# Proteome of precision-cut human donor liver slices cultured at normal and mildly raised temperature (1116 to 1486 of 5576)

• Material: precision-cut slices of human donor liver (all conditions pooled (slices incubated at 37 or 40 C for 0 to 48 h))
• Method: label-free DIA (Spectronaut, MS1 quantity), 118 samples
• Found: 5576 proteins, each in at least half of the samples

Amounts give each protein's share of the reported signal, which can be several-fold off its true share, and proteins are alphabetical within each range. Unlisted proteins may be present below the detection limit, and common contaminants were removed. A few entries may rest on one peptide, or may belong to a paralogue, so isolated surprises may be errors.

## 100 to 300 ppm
• A1CF, APOBEC1 complementation factor
• AARS1, Alanine--tRNA ligase, cytoplasmic
• ABCB1, ATP-dependent translocase ABCB1
• ACACB, Acetyl-CoA carboxylase 2
• ACAD9, Complex I assembly factor ACAD9, mitochondrial
• AGT, Angiotensinogen
• AKR1B1, Aldo-keto reductase family 1 member B1
• AKR7A2, Aflatoxin B1 aldehyde reductase member 2
• ALDOC, Fructose-bisphosphate aldolase C
• ANXA11, Annexin A11
• AP1B1, AP-1 complex subunit beta-1
• AP2S1, AP-2 complex subunit sigma
• APOL2, Apolipoprotein L2
• ARF5, ADP-ribosylation factor 5
• ARPC1A, Actin-related protein 2/3 complex subunit 1A
• ATAD3A, ATPase family AAA domain-containing protein 3A
• ATP6V0C, V-type proton ATPase 16 kDa proteolipid subunit c
• BPNT1, 3'(2'),5'-bisphosphate nucleotidase 1
• C1QBP, Complement component 1 Q subcomponent-binding protein, mitochondrial
• C1R, Complement C1r subcomponent
• CALD1, Caldesmon
• CAVIN1, Caveolae-associated protein 1
• CD47, Leukocyte surface antigen CD47
• CD68, Macrosialin
• CD9, CD9 antigen
• CDC37, Hsp90 co-chaperone Cdc37
• CFL1, Cofilin-1
• CHDH, Choline dehydrogenase, mitochondrial
• CLU, Clusterin
• CMAS, N-acylneuraminate cytidylyltransferase
• COQ9, Ubiquinone biosynthesis protein COQ9, mitochondrial
• CORO1C, Coronin-1C
• COX7C, Cytochrome c oxidase subunit 7C, mitochondrial
• CTSC, Dipeptidyl peptidase 1
• CYP51A1, Lanosterol 14-alpha demethylase
• DDX1, ATP-dependent RNA helicase DDX1
• DECR2, Peroxisomal 2,4-dienoyl-CoA reductase [(3E)-enoyl-CoA-producing]
• DIABLO, Diablo IAP-binding mitochondrial protein
• DPP3, Dipeptidyl peptidase 3
• DPP4, Dipeptidyl peptidase 4
• DYSF, Dysferlin
• EHD1, EH domain-containing protein 1
• EIF2S1, Eukaryotic translation initiation factor 2 subunit 1
• EIF3B, Eukaryotic translation initiation factor 3 subunit B
• EIF3F, Eukaryotic translation initiation factor 3 subunit F
• EIF3G, Eukaryotic translation initiation factor 3 subunit G
• ERLIN1, Erlin-1
• F2, Prothrombin
• FABP4, Fatty acid-binding protein, adipocyte
• FBXO22, F-box only protein 22
• FDXR, NADPH:adrenodoxin oxidoreductase, mitochondrial
• FERMT2, Fermitin family homolog 2
• FLAD1, FAD synthase
• FLOT2, Flotillin-2
• GGCX, Vitamin K-dependent gamma-carboxylase
• GGT1, Glutathione hydrolase 1 proenzyme
• GK, Glycerol kinase
• GLUD2, Glutamate dehydrogenase 2, mitochondrial
• GLYCTK, Glycerate kinase
• GNPDA1, Glucosamine-6-phosphate deaminase 1
• GPT2, Alanine aminotransferase 2
• GSS, Glutathione synthetase
• HABP2, Factor VII-activating protease
• HAL, Histidine ammonia-lyase
• HEBP1, Heme-binding protein 1
• HM13, Signal peptide peptidase
• HMOX2, Heme oxygenase 2
• HNRNPD, Heterogeneous nuclear ribonucleoprotein D0
• HSD3B7, 3 beta-hydroxysteroid dehydrogenase type 7
• IDH3A, Isocitrate dehydrogenase [NAD] subunit alpha, mitochondrial
• ILF3, Interleukin enhancer-binding factor 3
• IMPDH2, Inosine-5'-monophosphate dehydrogenase 2
• ITIH4, Inter-alpha-trypsin inhibitor heavy chain H4
• KARS1, Lysine--tRNA ligase
• KPNB1, Importin subunit beta-1
• KYNU, Kynureninase
• LARS2, Leucine--tRNA ligase, mitochondrial
• LMNB1, Lamin-B1
• LRPAP1, Alpha-2-macroglobulin receptor-associated protein
• M6PR, Cation-dependent mannose-6-phosphate receptor
• MAGOH/MAGOHB, Protein mago nashi homolog
• MAP4, Microtubule-associated protein 4
• MICOS10, MICOS complex subunit MIC10
• MIX23, Protein MIX23
• MRPL13, Large ribosomal subunit protein uL13m
• MRPS30, Large ribosomal subunit protein mL65
• MT2A, Metallothionein-2
• MTCH1, Mitochondrial carrier homolog 1
• MVK, Mevalonate kinase
• MYL12B/MYL12A, Myosin regulatory light chain 12B
• NAGK, N-acetyl-D-glucosamine kinase
• NAGS, N-acetylglutamate synthase, mitochondrial
• NARS1, Asparagine--tRNA ligase, cytoplasmic
• NDUFA11, NADH dehydrogenase [ubiquinone] 1 alpha subcomplex subunit 11
• NDUFA6, NADH dehydrogenase [ubiquinone] 1 alpha subcomplex subunit 6
• NPEPPS, Puromycin-sensitive aminopeptidase
• NSF, Vesicle-fusing ATPase
• OPA1, Dynamin-like GTPase OPA1, mitochondrial
• PCK1, Phosphoenolpyruvate carboxykinase, cytosolic [GTP]
• PDCD6IP, Programmed cell death 6-interacting protein
• PDHA1, Pyruvate dehydrogenase E1 component subunit alpha, somatic form, mitochondrial
• PHYH, Phytanoyl-CoA dioxygenase, peroxisomal
• PMPCB, Mitochondrial-processing peptidase subunit beta
• PNPO, Pyridoxine-5'-phosphate oxidase
• PPM1F, Protein phosphatase 1F
• PPP1CC, Serine/threonine-protein phosphatase PP1-gamma catalytic subunit
• PRKAA1, 5'-AMP-activated protein kinase catalytic subunit alpha-1
• PSMB5, Proteasome subunit beta type-5
• PSMC6, 26S proteasome regulatory subunit 10B
• PSMD12, 26S proteasome non-ATPase regulatory subunit 12
• PSMD13, 26S proteasome non-ATPase regulatory subunit 13
• PSMD3, 26S proteasome non-ATPase regulatory subunit 3
• PSMD4, 26S proteasome non-ATPase regulatory subunit 4
• PSMD8, 26S proteasome non-ATPase regulatory subunit 8
• PYGB, Glycogen phosphorylase, brain form
• QARS1, Glutamine--tRNA ligase
• RETSAT, All-trans-retinol 13,14-reductase
• RPL13A, Large ribosomal subunit protein uL13
• RPL37A, Large ribosomal subunit protein eL43
• RPS15, Small ribosomal subunit protein uS19
• SAA1, Serum amyloid A-1 protein
• SAMHD1, Deoxynucleoside triphosphate triphosphohydrolase SAMHD1
• SCLY, Selenocysteine lyase
• SCO2, Protein SCO2 homolog, mitochondrial
• SDSL, Serine dehydratase-like
• SEPTIN11, Septin-11
• SEPTIN2, Septin-2
• SEPTIN9, Septin-9
• SERPINB6, Serpin B6
• SET, Protein SET
• SLC35B1, Solute carrier family 35 member B1
• SLC67A1, Solute carrier family 67 member A1
• SLCO1B1, Solute carrier organic anion transporter family member 1B1
• SLIRP, SRA stem-loop-interacting RNA-binding protein, mitochondrial
• SNRPB/SNRPN, Small nuclear ribonucleoprotein-associated proteins B and B'
• SNRPD3, Small nuclear ribonucleoprotein Sm D3
• SNX3, Sorting nexin-3
• SRP9, Signal recognition particle 9 kDa protein
• SRSF7, Serine/arginine-rich splicing factor 7
• SSB, Lupus La protein
• ST6GAL1, Beta-galactoside alpha-2,6-sialyltransferase 1
• STARD10, START domain-containing protein 10
• STIM1, Stromal interaction molecule 1
• SYNE1, Nesprin-1
• TACO1, Translational activator of cytochrome c oxidase 1
• TBL2, Transducin beta-like protein 2
• TLCD4, TLC domain-containing protein 4
• TM7SF2, Delta(14)-sterol reductase TM7SF2
• TM9SF4, Transmembrane 9 superfamily member 4
• TMEM256, Transmembrane protein 256
• TMEM43, Transmembrane protein 43
• TMX1, Thioredoxin-related transmembrane protein 1
• TNFAIP8L2, Tumor necrosis factor alpha-induced protein 8-like protein 2
• TOMM22, Mitochondrial import receptor subunit TOM22 homolog
• TPP2, Tripeptidyl-peptidase 2
• TRIM25, E3 ubiquitin/ISG15 ligase TRIM25
• TUBA1C, Tubulin alpha-1C chain
• TYMP, Thymidine phosphorylase
• UFSP2, Ufm1-specific protease 2
• VKORC1, Vitamin K epoxide reductase complex subunit 1
• VNN1, Pantetheinase
• VTN, Vitronectin
• VWA2, von Willebrand factor A domain-containing protein 2
• YARS1, Tyrosine--tRNA ligase, cytoplasmic

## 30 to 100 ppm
• A1BG, Alpha-1B-glycoprotein
• AARSD1, Alanyl-tRNA editing protein Aarsd1
• ABCB11, Bile salt export pump
• ABCC6, ATP-binding cassette sub-family C member 6
• ACADL, Long-chain specific acyl-CoA dehydrogenase, mitochondrial
• ACOT9, Acyl-coenzyme A thioesterase 9, mitochondrial
• ACSF2, Medium-chain acyl-CoA ligase ACSF2, mitochondrial
• ACSM4, Acyl-coenzyme A synthetase ACSM4, mitochondrial
• ACSM5, Acyl-coenzyme A synthetase ACSM5, mitochondrial
• AGPAT2, 1-acyl-sn-glycerol-3-phosphate acyltransferase beta
• AIMP2, Aminoacyl tRNA synthase complex-interacting multifunctional protein 2
• ALDH18A1, Delta-1-pyrroline-5-carboxylate synthase
• ALPL, Alkaline phosphatase, tissue-nonspecific isozyme
• AMBP, Protein AMBP
• AMT, Aminomethyltransferase, mitochondrial
• AP1G1, AP-1 complex subunit gamma-1
• APEX1, DNA repair nuclease/redox regulator APEX1
• APRT, Adenine phosphoribosyltransferase
• ARHGAP17, Rho GTPase-activating protein 17
• ATP6V1E1, V-type proton ATPase subunit E 1
• BCS1L, Mitochondrial chaperone BCS1
• C8orf82, UPF0598 protein C8orf82
• C9, Complement component C9
• CA1, Carbonic anhydrase 1
• CAMK2D, Calcium/calmodulin-dependent protein kinase type II subunit delta
• CAPN2, Calpain-2 catalytic subunit
• CAPNS1, Calpain small subunit 1
• CAVIN2, Caveolae-associated protein 2
• CD44, CD44 antigen
• CFB, Complement factor B
• CLPB, Mitochondrial disaggregase
• CNP, 2',3'-cyclic-nucleotide 3'-phosphodiesterase
• COASY, Bifunctional coenzyme A synthase
• CORO1A, Coronin-1A
• CPNE8, Copine-8
• CPQ, Carboxypeptidase Q
• CSNK2A1, Casein kinase II subunit alpha
• CYB5B, Cytochrome b5 type B
• CYBA, Cytochrome b-245 light chain
• CYFIP1, Cytoplasmic FMR1-interacting protein 1
• CYP2J2, Cytochrome P450 2J2
• DBI, Acyl-CoA-binding protein
• DCTN1, Dynactin subunit 1
• DDC, Aromatic-L-amino-acid decarboxylase
• DDX19A, ATP-dependent RNA helicase DDX19A
• DERL1, Derlin-1
• DNAJB1, DnaJ homolog subfamily B member 1
• DNAJC11, DnaJ homolog subfamily C member 11
• DNPH1, 5-hydroxymethyl-dUMP N-hydrolase
• DPP9, Dipeptidyl peptidase 9
• DSP, Desmoplakin
• EDF1, Endothelial differentiation-related factor 1
• EEF1B2, Elongation factor 1-beta
• EEF1E1, Eukaryotic translation elongation factor 1 epsilon-1
• EGFR, Epidermal growth factor receptor
• EIF2B1, Translation initiation factor eIF2B subunit alpha
• EIF3L, Eukaryotic translation initiation factor 3 subunit L
• EIF3M, Eukaryotic translation initiation factor 3 subunit M
• EML2, Echinoderm microtubule-associated protein-like 2
• ENPP1, Ectonucleotide pyrophosphatase/phosphodiesterase family member 1
• FARSB, Phenylalanine--tRNA ligase beta subunit
• FCGRT, IgG receptor FcRn large subunit p51
• FKBP3, Peptidyl-prolyl cis-trans isomerase FKBP3
• FKBP4, Peptidyl-prolyl cis-trans isomerase FKBP4
• FKBP5, Peptidyl-prolyl cis-trans isomerase FKBP5
• FLOT1, Flotillin-1
• GAPVD1, GTPase-activating protein and VPS9 domain-containing protein 1
• GARS1, Glycine--tRNA ligase
• GBP1, Guanylate-binding protein 1
• GET3, ATPase GET3
• GHITM, Growth hormone-inducible transmembrane protein
• GLO1, Lactoylglutathione lyase
• GMPR2, GMP reductase 2
• GNAI1, Guanine nucleotide-binding protein G(i) subunit alpha-1
• GNAS, Guanine nucleotide-binding protein G(s) subunit alpha isoforms short
• GNG12, Guanine nucleotide-binding protein G(I)/G(S)/G(O) subunit gamma-12
• GNG5B/GNG5, Guanine nucleotide-binding protein G(I)/G(S)/G(O) subunit gamma-5B
• GSN, Gelsolin
• GSPT1, Eukaryotic peptide chain release factor GTP-binding subunit ERF3A
• GSTP1, Glutathione S-transferase P
• H2AC21, Histone H2A type 2-B
• HECTD1, E3 ubiquitin-protein ligase HECTD1
• HEXA, Beta-hexosaminidase subunit alpha
• HNRNPAB, Heterogeneous nuclear ribonucleoprotein A/B
• HNRNPH2, Heterogeneous nuclear ribonucleoprotein H2
• HP1BP3, Heterochromatin protein 1-binding protein 3
• HS1BP3, HCLS1-binding protein 3
• HSD17B7, 3-keto-steroid reductase/17-beta-hydroxysteroid dehydrogenase 7
• HSPA13, Heat shock 70 kDa protein 13
• IARS1, Isoleucine--tRNA ligase, cytoplasmic
• IER3IP1, Immediate early response 3-interacting protein 1
• ITGAV, Integrin alpha-V
• JUP, Junction plakoglobin
• KLHL40, Kelch-like protein 40
• L2HGDH, L-2-hydroxyglutarate dehydrogenase, mitochondrial
• LACTB2, Endoribonuclease LACTB2
• LAMA5, Laminin subunit alpha-5
• LASP1, LIM and SH3 domain protein 1
• LBR, Delta(14)-sterol reductase LBR
• LGALS1, Galectin-1
• LGMN, Legumain
• LPIN2, Phosphatidate phosphatase LPIN2
• LRRCC1, Leucine-rich repeat and coiled-coil domain-containing protein 1
• LYPLAL1, Lysophospholipase-like protein 1
• MAIP1, m-AAA protease-interacting protein 1, mitochondrial
• MAN2A1, Alpha-mannosidase 2
• MAP2K4, Dual specificity mitogen-activated protein kinase kinase 4
• MAPK1, Mitogen-activated protein kinase 1
• MARS1, Methionine--tRNA ligase, cytoplasmic
• MAT2B, Methionine adenosyltransferase 2 subunit beta
• MGAT1, Alpha-1,3-mannosyl-glycoprotein 2-beta-N-acetylglucosaminyltransferase
• MGLL, Monoglyceride lipase
• MIA2, Melanoma inhibitory activity protein 2
• MIF, Macrophage migration inhibitory factor
• MSMO1, Methylsterol monooxygenase 1
• MTAP, S-methyl-5'-thioadenosine phosphorylase
• MTX2, Metaxin-2
• NAT2, Arylamine N-acetyltransferase 2
• NAT8, N-acetyltransferase 8
• NLN, Neurolysin, mitochondrial
• NRAS, GTPase NRas
• NT5E, 5'-nucleotidase
• NUDT21, Cleavage and polyadenylation specificity factor subunit 5
• OGDHL, 2-oxoglutarate dehydrogenase-like, mitochondrial
• OLA1, Obg-like ATPase 1
• OPLAH, 5-oxoprolinase
• OSBP, Oxysterol-binding protein 1
• OSTC, Oligosaccharyltransferase complex subunit OSTC
• P4HA1, Prolyl 4-hydroxylase subunit alpha-1
• PABPC4, Polyadenylate-binding protein 4
• PARP9, Protein mono-ADP-ribosyltransferase PARP9
• PCDH1, Protocadherin-1
• PDLIM1, PDZ and LIM domain protein 1
• PDXK, Pyridoxal kinase
• PDZK1, Na(+)/H(+) exchange regulatory cofactor NHE-RF3
• PGLS, 6-phosphogluconolactonase
• PGM3, Phosphoacetylglucosamine mutase
• PLBD1, Phospholipase B-like 1
• PMM2, Phosphomannomutase 2
• POTEKP, Putative beta-actin-like protein 3
• PRPF19, Pre-mRNA-processing factor 19
• PRPF8, Pre-mRNA-processing-splicing factor 8
• PSMA5, Proteasome subunit alpha type-5
• PSMD11, 26S proteasome non-ATPase regulatory subunit 11
• PSMD14, 26S proteasome non-ATPase regulatory subunit 14
• PSMD7, 26S proteasome non-ATPase regulatory subunit 7
• PTBP3, Polypyrimidine tract-binding protein 3
• RAB11B, Ras-related protein Rab-11B
• RAB27A, Ras-related protein Rab-27A
• RAB33B, Ras-related protein Rab-33B
• RAB5C, Ras-related protein Rab-5C
• RAC2, Ras-related C3 botulinum toxin substrate 2
• RAD23B, UV excision repair protein RAD23 homolog B
• RALB, Ras-related protein Ral-B
• RALY, RNA-binding protein Raly
• RAP1A, Ras-related protein Rap-1A
• RAP1GAP, Rap1 GTPase-activating protein 1
• RAP2A, Ras-related protein Rap-2a
• RBBP9, Serine hydrolase RBBP9
• RBKS, Ribokinase
• RBM14, RNA-binding protein 14
• RBP7, Retinoid-binding protein 7
• RCN1, Reticulocalbin-1
• RDH10, Retinol dehydrogenase 10
• RECQL, ATP-dependent DNA helicase Q1
• RMDN2, Regulator of microtubule dynamics protein 2
• RMDN3, Regulator of microtubule dynamics protein 3
• ROMO1, Reactive oxygen species modulator 1
• RP2, Protein XRP2
• RPS26, Small ribosomal subunit protein eS26
• RPS28, Small ribosomal subunit protein eS28
• RRAGA, Ras-related GTP-binding protein A
• RRAS, Ras-related protein R-Ras
• RRP1B, Ribosomal RNA processing protein 1 homolog B
• RSU1, Ras suppressor protein 1
• SAT2, Thialysine N-epsilon-acetyltransferase
• SCPEP1, Retinoid-inducible serine carboxypeptidase
• SEC11C, Signal peptidase complex catalytic subunit SEC11C
• SEL1L, Protein sel-1 homolog 1
• SERPINB8, Serpin B8
• SF3B1, Splicing factor 3B subunit 1
• SFXN5, Sideroflexin-5
• SGPL1, Sphingosine-1-phosphate lyase 1
• SH3BGRL3, SH3 domain-binding glutamic acid-rich-like protein 3
• SLC22A9, Organic anion transporter 7
• SLC38A3, Sodium-coupled neutral amino acid transporter 3
• SNRPA, U1 small nuclear ribonucleoprotein A
• SNRPD1, Small nuclear ribonucleoprotein Sm D1
• SRP54, Signal recognition particle subunit SRP54
• SRPRB, Signal recognition particle receptor subunit beta
• SRSF2, Serine/arginine-rich splicing factor 2
• SRSF3, Serine/arginine-rich splicing factor 3
• SRSF6, Serine/arginine-rich splicing factor 6
• SSR3, Translocon-associated protein subunit gamma
• STAT1, Signal transducer and activator of transcription 1-alpha/beta
• SUGT1, Protein SGT1 homolog
• SUOX, Sulfite oxidase, mitochondrial
• SYNGR2, Synaptogyrin-2
• TFR2, Transferrin receptor protein 2
• TMEM120A, Transmembrane protein 120A
• TPMT, Thiopurine S-methyltransferase
• TRIQK, Triple QxxK/R motif-containing protein
• TSPO, Translocator protein
• UFL1, E3 UFM1-protein ligase 1
• UQCRB, Cytochrome b-c1 complex subunit 7
• UROD, Uroporphyrinogen decarboxylase
• VAT1, Synaptic vesicle membrane protein VAT-1 homolog